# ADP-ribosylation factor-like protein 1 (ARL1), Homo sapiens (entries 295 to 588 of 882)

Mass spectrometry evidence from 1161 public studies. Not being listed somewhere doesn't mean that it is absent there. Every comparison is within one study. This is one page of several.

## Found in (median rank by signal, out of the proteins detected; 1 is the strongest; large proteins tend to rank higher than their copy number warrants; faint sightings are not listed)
- AGS cells [rank 1700 of 5300 (3 studies, 1500 to 1800)]
- HFF-1 cells (Homo sapiens with Monkeypox virus) [rank 1300 of 3000 (1 study)]
- trophoblast stem cells [rank 1700 of 5200 (2 studies, 800 to 2600)]
- WM239A cells [rank 2000 of 7200 (1 study)]
- MOLM-13 cells [rank 2100 of 7600 (2 studies, 640 to 3500)]
- liver [rank 1600 of 4700 (19 studies, middle half 1400 to 2100)]
- K562 cells [rank 1800 of 5900 (23 studies, middle half 1400 to 2600)]
- endothelial colony forming cells [rank 2200 of 8300 (1 study)]
- CD4+ T cells [rank 2100 of 7700 (1 study)]
- HCT116 cells [rank 1800 of 5400 (31 studies, middle half 1500 to 2500)]
- hTERT RPE-1 cells [rank 2100 of 7800 (2 studies, 1100 to 3200)]
- MEL202 R625G-DEG cells [rank 2100 of 7900 (1 study)]
- lung [rank 1700 of 4700 (7 studies, 1100 to 2600)]
- head and neck squamous cell carcinoma tumor [rank 2300 of 9200 (1 study)]
- DLD-1 cells [rank 1600 of 4200 (8 studies, middle half 1300 to 1700)]
- A549-ACE2 cells (Homo sapiens with Severe acute respiratory syndrome-related coronavirus) [rank 1800 of 5700 (1 study)]
- monocytes [rank 1300 of 2800 (1 study)]
- SH-SY5Y cells [rank 2100 of 7500 (11 studies, middle half 2000 to 3500)]
- temporal cortex [rank 1700 of 4800 (2 studies, 1600 to 1800)]
- SNU-C5 cells (Homo sapiens with Escherichia coli) [rank 2300 of 9100 (1 study)]
- HFE145 cells [rank 1200 of 2400 (1 study)]
- HLE-B3 cells [rank 1700 of 4600 (1 study)]
- HepaRG cells [rank 1200 of 2300 (2 studies, 970 to 1400)]
- brain microvascular endothelial cells [rank 1700 of 4900 (5 studies, 1600 to 2700)]
- Jurkat cells [rank 1900 of 5900 (18 studies, middle half 1400 to 2500)]
- SW480 cells [rank 2000 of 6900 (7 studies, 930 to 3000)]
- bronchial epithelial cells [rank 1500 of 3700 (1 study)]
- HSC-6 cells [rank 1400 of 3200 (1 study)]
- epidermis of skin equivalent [rank 1500 of 3700 (1 study)]
- differentiated neural progenitor cells [rank 1900 of 5900 (1 study)]
- oocytes [rank 1100 of 1900 (1 study)]
- decidua [rank 1100 of 1900 (1 study)]
- Huh7 cells (Homo sapiens with Poliovirus) [rank 1000 of 1800 (1 study)]
- Huh-7 Lunet cells [rank 1300 of 2700 (1 study)]
- kidney tubulointerstitium [rank 2000 of 6800 (1 study)]
- lung microvascular endothelial cells [rank 1700 of 4600 (1 study)]
- iPSC-derived neurons [rank 2000 of 6800 (6 studies, 1300 to 2800)]
- Flp-In 293 cells [rank 2200 of 7700 (1 study)]
- kidney tubular epithelial cells [rank 2400 of 9200 (1 study)]
- WPMY-1 cells [rank 1400 of 3100 (1 study)]
- MOLT-4 cells [rank 2000 of 6100 (1 study)]
- MO3.13 cells [rank 1200 of 2400 (2 studies, 860 to 1600)]
- MDA-MB-231 cells [rank 1700 of 4700 (29 studies, middle half 1300 to 2200)]
- A549 cells [rank 2000 of 6200 (26 studies, middle half 1400 to 2800)]
- iPSC-derived dopaminergic neurons [rank 2400 of 8800 (1 study)]
- gastric tumor tissue immune cells [rank 1000 of 1600 (1 study)]
- patient-derived glioblastoma cells [rank 1600 of 4100 (1 study)]
- iPS cells [rank 1600 of 3800 (4 studies, 1000 to 2300)]
- adipose tissue mast cells [rank 1400 of 3000 (1 study)]
- monocytes (Homo sapiens with Zika virus) [rank 1400 of 2800 (1 study)]
- KARPAS-45 cells [rank 1500 of 3400 (1 study)]
- SNU-C5 cells [rank 2300 of 8000 (1 study)]
- LGG275 astrocytoma cells [rank 1900 of 5300 (1 study)]
- WaGa cells (Homo sapiens with Merkel cell polyomavirus) [rank 1600 of 4200 (1 study)]
- U2OS cells [rank 2000 of 5900 (16 studies, middle half 1500 to 3000)]
- mature monocyte-derived dendritic cells (Homo sapiens with human herpesvirus 2) [rank 1600 of 3800 (1 study)]
- tumor pericytes [rank 1900 of 5600 (1 study)]
- SK-BR-3 cells [rank 1900 of 5600 (3 studies, 1100 to 2100)]
- low-grade serous ovarian carcinoma cell lines [rank 1900 of 5500 (1 study)]
- BT12 cells [rank 1300 of 2400 (1 study)]
- A549-hACE2 cells [rank 2100 of 6700 (1 study)]
- Caco-2 cells (Homo sapiens with Severe acute respiratory syndrome coronavirus 2) [rank 1900 of 5200 (3 studies, 1700 to 2200)]
- MCF7 and T47D cells [rank 2300 of 7400 (1 study)]
- bone marrow plasma cells [rank 1600 of 3900 (1 study)]
- A549-hACE2 cells (Homo sapiens with Severe acute respiratory syndrome coronavirus 2) [rank 2200 of 6700 (1 study)]
- RCC4 cells [rank 2100 of 6300 (1 study)]
- adrenal gland [rank 2100 of 6300 (3 studies, 1100 to 2500)]
- cerebral organoids [rank 2000 of 5700 (8 studies, middle half 1700 to 4100)]
- bladder cancer cell lines [rank 1800 of 4900 (1 study)]
- KGN cells [rank 1700 of 4100 (3 studies, 940 to 1700)]
- bone marrow mesenchymal stem cells [rank 1700 of 4000 (3 studies, 560 to 1900)]
- LS174T cells [rank 1800 of 4700 (2 studies, 1500 to 2200)]
- OCI cells [rank 1400 of 2900 (1 study)]
- MFM223 and MDA-MB-231 cells [rank 2200 of 6900 (1 study)]
- skeletal muscle [rank 1800 of 4400 (4 studies, 1400 to 3200)]
- NCI-H1650 cells [rank 1500 of 3300 (1 study)]
- iPSC-derived astrocytes [rank 2200 of 6800 (4 studies, 1400 to 3700)]
- melanoma [rank 2300 of 7300 (3 studies, 980 to 2800)]
- SK-MEL-28 cells [rank 2200 of 7000 (2 studies, 1900 to 2600)]
- myocardium [rank 1400 of 2800 (1 study)]
- AMO-1 cells [rank 1900 of 5300 (1 study)]
- neutrophils [rank 1700 of 3900 (2 studies, 1500 to 1800)]
- EBC-1 cells [rank 2300 of 7100 (1 study)]
- medulloblastoma tumor [rank 2500 of 8300 (1 study)]
- exocrine pancreas parenchyma [rank 1300 of 2500 (1 study)]
- 2102Ep cells [rank 1500 of 3200 (1 study)]
- A-498 cells [rank 2000 of 5300 (2 studies, 1100 to 2800)]
- mature monocyte-derived dendritic cells [rank 1700 of 3800 (1 study)]
- NCI-H838 cells [rank 1500 of 3100 (1 study)]
- ventricular zone [rank 1400 of 2600 (1 study)]
- stratum corneum [rank 1600 of 3500 (1 study)]
- SK-MEL-239 cells [rank 1900 of 4700 (1 study)]
- neural stem cells [rank 2500 of 8400 (2 studies, 2100 to 2900)]
- THP-1 macrophages (Homo sapiens with Vaccinia virus) [rank 2300 of 7200 (1 study)]
- OECM-1 cells [rank 2200 of 6700 (1 study)]
- synovial fibroblasts [rank 2100 of 6000 (1 study)]
- HBLAK cells [rank 1300 of 2400 (1 study)]
- BT40 cells [rank 1900 of 4600 (1 study)]
- blood platelets [rank 1400 of 2600 (4 studies, 1100 to 2100)]
- H1792 cells [rank 1500 of 2900 (1 study)]
- A549 cells (Homo sapiens with Severe acute respiratory syndrome coronavirus 2) [rank 2000 of 5200 (2 studies, 870 to 3100)]
- skin mast cells [rank 1500 of 2900 (1 study)]
- aortic smooth muscle cells [rank 2000 of 5300 (1 study)]
- A673 cells [rank 2100 of 5900 (2 studies, 2000 to 2300)]
- lung alveoli [rank 1100 of 1700 (1 study)]
- peripheral blood mononuclear cells [rank 2100 of 5900 (2 studies, 1800 to 2400)]
- astrocytes (Homo sapiens with Human immunodeficiency virus 1 with Severe acute respiratory syndrome coronavirus 2) [rank 2100 of 5600 (1 study)]
- skeletal muscle myotubes [rank 1600 of 3400 (2 studies, 1500 to 1800)]
- iPSC-derived macrophages [rank 1900 of 4500 (4 studies, 1300 to 2500)]
- left ventricle myocardium [rank 1400 of 2700 (1 study)]
- SW48 cells [rank 1600 of 3400 (1 study)]
- A549-ACE2 cells [rank 2100 of 5700 (3 studies, 1900 to 2300)]
- OV231 cells [rank 2400 of 7200 (1 study)]
- monocyte-derived mature dendritic cells [rank 1700 of 3900 (1 study)]
- trophectoderm stem cells [rank 1500 of 3000 (1 study)]
- platelets [rank 1600 of 3500 (4 studies, 1400 to 2200)]
- NCI-H292 cells [rank 1300 of 2000 (1 study)]
- astrocytes (Homo sapiens with Severe acute respiratory syndrome coronavirus 2) [rank 2100 of 5600 (1 study)]
- Caco-2 cells [rank 1900 of 4900 (6 studies, 740 to 3800)]
- ACH-3P cells [rank 1400 of 2600 (1 study)]
- CCRF-CEM cells [rank 1700 of 3600 (1 study)]
- adrenal medulla [rank 1400 of 2400 (1 study)]
- prostate [rank 1400 of 2500 (3 studies, 540 to 1700)]
- esophagus [rank 1900 of 4600 (4 studies, 480 to 2300)]
- tear fluid [rank 1500 of 3000 (3 studies, 1300 to 1700)]
- mesenchymal stem cells [rank 2000 of 4800 (4 studies, 910 to 3600)]
- A549-ACE2 cells (Homo sapiens with Severe acute respiratory syndrome coronavirus 2) [rank 2100 of 5700 (3 studies, 2000 to 2100)]
- mobilized peripheral blood CD34+ cells [rank 2600 of 8300 (1 study)]
- HBEC3-KT cells [rank 1900 of 4600 (1 study)]
- iPSC-derived cortical neurons [rank 2100 of 5500 (2 studies, 1500 to 2700)]
- pericytes [rank 2300 of 6500 (1 study)]
- foreskin fibroblasts [rank 1600 of 3000 (3 studies, 920 to 3200)]
- 1BR3-hTERT cells [rank 2400 of 7400 (1 study)]
- leukemic stem/progenitor cells [rank 2500 of 7800 (1 study)]
- AML cells [rank 2200 of 5800 (4 studies, 1200 to 3100)]
- T cells [rank 1800 of 4000 (5 studies, 1300 to 2300)]
- cervical squamous cell carcinoma cells [rank 2300 of 6300 (1 study)]
- mature monocyte-derived dendritic cells (Homo sapiens with human herpesvirus 1) [rank 1800 of 3800 (1 study)]
- RKO cells [rank 2200 of 5900 (7 studies, 400 to 4100)]
- ovary [rank 1700 of 3600 (2 studies, 1000 to 2400)]
- AML blasts [rank 2200 of 5800 (2 studies, 1800 to 2500)]
- epidermal keratinocytes [rank 1700 of 3400 (2 studies, 930 to 2400)]
- H1299 cells [rank 2200 of 5900 (2 studies, 1900 to 2500)]
- LOUCY cells [rank 1700 of 3600 (1 study)]
- endothelial cells [rank 1900 of 4300 (1 study)]
- WI-38 cells [rank 1400 of 2500 (1 study)]
- kidney [rank 1600 of 3200 (5 studies, 1300 to 1800)]
- substantia nigra [rank 2000 of 5000 (2 studies, 1000 to 3000)]
- sputum [rank 1500 of 2600 (1 study)]
- thyroid gland [rank 1900 of 4100 (2 studies, 1700 to 2000)]
- tumor-associated macrophages [rank 2000 of 4700 (2 studies, 820 to 3100)]
- Huh7 cells (Homo sapiens with Severe acute respiratory syndrome coronavirus 2) [rank 2500 of 7600 (1 study)]
- chronic lymphocytic leukemia cells [rank 1800 of 3800 (3 studies, 1700 to 2200)]
- DKFZ-BT66 cells [rank 2200 of 5700 (1 study)]
- peripheral blood AML blasts [rank 2200 of 5500 (1 study)]
- LN-18 cells [rank 1400 of 2300 (1 study)]
- MOLT-16 cells [rank 1700 of 3400 (1 study)]
- HFFF-TERT fibroblasts (Homo sapiens with Vaccinia virus) [rank 2400 of 6900 (2 studies, 1800 to 3100)]
- HUVEC-CS cells [rank 2200 of 5900 (1 study)]
- LUHMES cells [rank 2000 of 4700 (2 studies, 1900 to 2100)]
- HFFF2 cells [rank 2400 of 6700 (1 study)]
- breast tumor [rank 1900 of 4100 (7 studies, 810 to 3000)]
- podocytes [rank 1500 of 2700 (2 studies, 1200 to 1800)]
- medulloblastoma [rank 2600 of 7700 (2 studies, 2400 to 2700)]
- SUP-T1 cells [rank 1500 of 2700 (2 studies, 1200 to 1800)]
- SGBS preadipocytes [rank 1500 of 2600 (1 study)]
- embryonic stem cells [rank 2500 of 7200 (5 studies, 1900 to 5700)]
- cortical plate [rank 1500 of 2600 (1 study)]
- EGI-1 cells [rank 2200 of 5800 (1 study)]
- iPSC-derived retinal pigment epithelium [rank 2600 of 7600 (1 study)]
- PL45 cells [rank 1500 of 2500 (1 study)]
- peripheral blood leukemia cells [rank 2200 of 5600 (3 studies, 2100 to 2300)]
- Hs 766T cells [rank 1400 of 2400 (2 studies, 1300 to 1600)]
- CD34+ bone marrow cells [rank 1900 of 4100 (1 study)]
- BJ-5ta cells [rank 2400 of 6400 (1 study)]
- CFPAC-1 cells [rank 1400 of 2200 (2 studies, 1300 to 1400)]
- primary hepatocytes [rank 2200 of 5400 (2 studies, 1800 to 2600)]
- NCI-H1568 cells [rank 2500 of 7200 (1 study)]
- iPSC-derived myoblasts [rank 2300 of 5700 (1 study)]
- KM12L4a cells [rank 2200 of 5600 (1 study)]
- NALM-6 cells [rank 2700 of 8100 (1 study)]
- 1411H cells [rank 1400 of 2100 (1 study)]
- lung tumor [rank 2100 of 4700 (5 studies, 1500 to 2500)]
- HFFF-TERT fibroblasts [rank 2500 of 6900 (2 studies, 1700 to 3300)]
- lymphoblastoid cells [rank 1600 of 2700 (1 study)]
- Ramos cells [rank 2000 of 4500 (5 studies, 1100 to 3200)]
- pancreatic duct-like organoids [rank 2200 of 5200 (2 studies, 1300 to 3100)]
- HaCaT cells [rank 2500 of 6600 (5 studies, 590 to 3200)]
- U251 cells [rank 2200 of 5400 (3 studies, 1800 to 4400)]
- SW1710 cells [rank 1500 of 2500 (1 study)]
- NCI-H660 cells [rank 3000 of 9500 (1 study)]
- dermis [rank 1500 of 2500 (2 studies, 1500 to 1600)]
- UM-UC-3 cells [rank 2200 of 5200 (1 study)]
- LM2 cells [rank 2600 of 7400 (1 study)]
- iris [rank 1600 of 2800 (1 study)]
- coronary artery smooth muscle cells [rank 1900 of 4000 (1 study)]
- HL-60 cells [rank 2300 of 5700 (3 studies, 2100 to 2300)]
- kidney cortex [rank 2100 of 4600 (2 studies, 1600 to 2500)]
- SUIT-2 cells [rank 1400 of 2100 (1 study)]
- right ventricle myocardium [rank 1600 of 2600 (1 study)]
- T-ALL cells [rank 2700 of 7500 (1 study)]
- SCC61 cells [rank 1800 of 3300 (1 study)]
- dental pulp stem cells [rank 2000 of 4400 (1 study)]
- diffuse intrinsic pontine glioma cells [rank 1600 of 2600 (1 study)]
- H226 cells [rank 1700 of 3100 (1 study)]
- HMC3 cells [rank 2800 of 8100 (2 studies, 1500 to 4100)]
- skin-derived mast cells [rank 2000 of 4100 (1 study)]
- A1847 cells [rank 2100 of 4400 (1 study)]
- 786-O cells [rank 1500 of 2200 (1 study)]
- cardiac organoids [rank 2300 of 5200 (2 studies, 2200 to 2400)]
- PEER cells [rank 1800 of 3400 (1 study)]
- CD8+ T cell clones [rank 1700 of 2800 (1 study)]
- VM-Cub-1 cells [rank 1600 of 2400 (1 study)]
- urothelial tumor cells [rank 1900 of 3700 (1 study)]
- breast [rank 2600 of 6600 (2 studies, 2000 to 3200)]
- RPTEC/TERT1 cells [rank 1600 of 2700 (1 study)]
- lung adenocarcinoma cells [rank 2700 of 7100 (2 studies, 1600 to 3800)]
- PeTa cells [rank 1900 of 3700 (1 study)]
- ML-2 cells [rank 2400 of 5800 (1 study)]
- P12-ICHIKAWA cells [rank 1900 of 3300 (1 study)]
- dermal microvascular endothelial cells [rank 2600 of 6700 (2 studies, 2000 to 3300)]
- THP-1 cells (Homo sapiens with Semliki Forest virus) [rank 2300 of 4900 (1 study)]
- HFFF2 cells (Homo sapiens with Human betaherpesvirus 5) [rank 2700 of 6800 (1 study)]
- UPMM2 cells [rank 1800 of 3000 (1 study)]
- 293T cells [rank 2400 of 5400 (2 studies, 1700 to 3100)]
- monocyte-derived mature dendritic cells (Homo sapiens with Human alphaherpesvirus 2) [rank 2000 of 3900 (1 study)]
- Huh7 cells (Homo sapiens with MERS coronavirus) [rank 2700 of 6900 (1 study)]
- HFF cells infected with parasites (Toxoplasma gondii with Homo sapiens) [rank 2100 of 4000 (1 study)]
- anterior lens capsule [rank 2400 of 5500 (1 study)]
- SKOV3-IP1 cells [rank 2600 of 6300 (1 study)]
- intracellular in epithelial cells (Pseudomonas aeruginosa with Homo sapiens) [rank 2200 of 4200 (1 study)]
- THP-1 cells [rank 2300 of 4800 (12 studies, middle half 1500 to 2700)]
- OPM-2 cells [rank 3000 of 8100 (1 study)]
- H1944 cells [rank 1700 of 2700 (1 study)]
- pelvis [rank 2500 of 5400 (1 study)]
- osteosarcoma cells [rank 2800 of 7100 (1 study)]
- right atrial appendage [rank 2100 of 3900 (1 study)]
- brown adipocytes [rank 1900 of 3100 (1 study)]
- ALL-SIL cells [rank 1900 of 3300 (1 study)]
- MKL-1 cells (Homo sapiens with Merkel cell polyomavirus) [rank 2100 of 3900 (1 study)]
- K029A cells [rank 2800 of 6600 (1 study)]
- soleus muscle [rank 2300 of 4700 (2 studies, 1300 to 3400)]
- monocyte-derived mature dendritic cells (Homo sapiens with Human alphaherpesvirus 1) [rank 2100 of 3900 (1 study)]
- Ishikawa cells [rank 2500 of 5400 (2 studies, 840 to 4200)]
- intermediate monocytes [rank 2200 of 4100 (1 study)]
- hESC-derived organoids [rank 2900 of 7200 (1 study)]
- blood neutrophils [rank 2200 of 4000 (6 studies, 1500 to 3100)]
- imBMEP-A cells [rank 2100 of 3500 (1 study)]
- memory T cells [rank 2600 of 5500 (1 study)]
- choroid plexus organoids [rank 2800 of 6300 (1 study)]
- UT-7 cells [rank 2700 of 5900 (1 study)]
- stem cell-derived islets [rank 2400 of 4700 (1 study)]
- urothelial tumoroids [rank 2200 of 3800 (1 study)]
- HPB-ALL cells [rank 2000 of 3200 (1 study)]
- SW1990 cells [rank 2900 of 7000 (1 study)]
- 293T cells (Homo sapiens with Severe acute respiratory syndrome coronavirus 2) [rank 3100 of 7600 (1 study)]
- LNCaP AI cells [rank 2900 of 6700 (1 study)]
- valve interstitial cells [rank 3100 of 7600 (1 study)]
- double-positive cells [rank 2700 of 5800 (1 study)]
- HSB-2 cells [rank 2000 of 3300 (1 study)]
- testis [rank 2700 of 5700 (1 study)]
- placental villi (Homo sapiens with Zika virus) [rank 2000 of 3200 (1 study)]
- QBI-293 cells [rank 3000 of 7000 (1 study)]
- RD cells (Homo sapiens with Enterovirus A71) [rank 1800 of 2600 (1 study)]
- DAOY cells [rank 2800 of 5900 (2 studies, 1100 to 4400)]
- pericytes (Homo sapiens with Human immunodeficiency virus 1 with Severe acute respiratory syndrome coronavirus 2) [rank 2900 of 6500 (1 study)]
- honeycomb cyst airway [rank 2100 of 3500 (1 study)]
- femoral artery [rank 2200 of 3600 (1 study)]
- heart [rank 2400 of 4300 (2 studies, 2000 to 2800)]
- LP-1 cells [rank 3300 of 8100 (1 study)]
- H9 embryonic stem cells [rank 2500 of 4600 (1 study)]
- NLF cells [rank 2200 of 3600 (1 study)]
- Hs 578T cells [rank 2800 of 5600 (2 studies, 2400 to 3200)]
- NB4 cells [rank 2800 of 6000 (1 study)]
- naive T cells [rank 2700 of 5400 (1 study)]
- neurons [rank 2800 of 5800 (1 study)]
- tonsil [rank 2600 of 5000 (1 study)]
- SEM cells [rank 3300 of 8100 (1 study)]
- MDA-MB-231-LM2 cells [rank 2800 of 5600 (1 study)]
- A431/CCKBR cells [rank 2200 of 3500 (1 study)]
- H460 cells [rank 2000 of 3000 (1 study)]
- cerebellum [rank 2000 of 2900 (1 study)]
- IMR-32 cells [rank 2100 of 3200 (1 study)]
- BeWo b30 cells [rank 2300 of 4000 (1 study)]
- vertebra bone marrow [rank 2800 of 5400 (1 study)]
- oral squamous cell carcinoma [rank 2500 of 4600 (1 study)]
- gastric cancer cell lines [rank 3200 of 7500 (1 study)]
- HaCaT cells (Homo sapiens with Human alphaherpesvirus 1) [rank 3000 of 6600 (1 study)]
- aortic valve [rank 2300 of 3800 (1 study)]
- iPSC-derived midbrain progenitor cells [rank 3100 of 6700 (1 study)]
- brain [rank 2700 of 5100 (3 studies, 2200 to 3100)]
- SUM159PT cells [rank 2800 of 5600 (5 studies, 630 to 4200)]
- giant cell tumor of bone cells [rank 3200 of 7000 (1 study)]
- cultured breast cell line [rank 3200 of 6900 (1 study)]